# IDH3G, Isocitrate dehydrogenase in Sus scrofa [F1S297]

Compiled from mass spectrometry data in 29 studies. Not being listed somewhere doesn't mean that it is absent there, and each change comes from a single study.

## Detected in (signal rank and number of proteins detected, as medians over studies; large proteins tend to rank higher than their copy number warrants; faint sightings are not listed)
• left ventricle [no. 110 of 5000 (1 study)]
• right ventricle [no. 130 of 5000 (1 study)]
• left atrium [no. 140 of 5200 (1 study)]
• right atrium [no. 150 of 5200 (1 study)]
• heart left ventricle [no. 250 of 2400 (2 studies, 240 to 260)]
• cerebral cortex [no. 390 of 4600 (1 study)]
• caudate nucleus [no. 500 of 5100 (1 study)]
• sperm [no. 300 of 1700 (1 study)]
• heart [no. 440 of 2400 (1 study)]
• skeletal muscle [no. 400 of 1900 (2 studies)]
• longissimus dorsi muscle [no. 840 of 5100 (1 study)]
• jejunum [no. 730 of 3500 (1 study)]
• stomach fundus [no. 720 of 2400 (1 study)]
• liver [no. 1200 of 5600 (1 study)]
• pituitary gland [no. 1300 of 6400 (1 study)]
• ileum [no. 970 of 3300 (1 study)]
• granulosa cells [no. 1100 of 3700 (2 studies, 920 to 1400)]
• anterior pituitary cells [no. 1500 of 6400 (1 study)]
• sperm [no. 820 of 1800 (1 study)]
• jejunum (Sus scrofa domesticus with Porcine epidemic diarrhea virus) [no. 700 of 1300 (1 study)]
• IPEC-J2 cells (Sus scrofa with Salmonella enterica) [no. 900 of 2100 (1 study)]
• stomach pylorus [no. 1100 of 3000 (1 study)]
• lung [no. 1400 of 4600 (1 study)]
• jejunum [no. 770 of 1300 (1 study)]
• proximal colon [no. 1300 of 3500 (1 study)]
• peripheral blood mononuclear cells [no. 1200 of 2800 (1 study)]
• distal colon [no. 1400 of 3200 (1 study)]
• IPEC-J2 cells [no. 1100 of 2000 (1 study)]
• artery [no. 1200 of 2100 (1 study)]
• airway leukocytes [no. 1400 of 2400 (1 study)]
• fermented sausage (Sus scrofa with Lactococcus lactis) [no. 1300 of 1900 (1 study)]
• duodenum [no. 1800 of 3500 (1 study)]
• kidney [no. 1800 of 3300 (1 study)]
• endometrium [no. 2300 of 5100 (1 study)]
• cecum [no. 1900 of 3500 (1 study)]
• lung lower lobe [no. 1800 of 3200 (1 study)]
• lung upper lobe [no. 1800 of 2900 (1 study)]
• pancreas [no. 2800 of 6500 (2 studies, 1400 to 4200)]
• lung [no. 2400 of 4200 (2 studies, 1600 to 3100)]
• pancreatic ductal organoids [no. 3800 of 8300 (1 study)]

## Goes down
• Duchenne muscular dystrophy model (DMD exon 52 deletion) vs wild type, in skeletal muscle (tibialis cranialis) of 3.5-month-old pigs: 2.4-fold (n=3)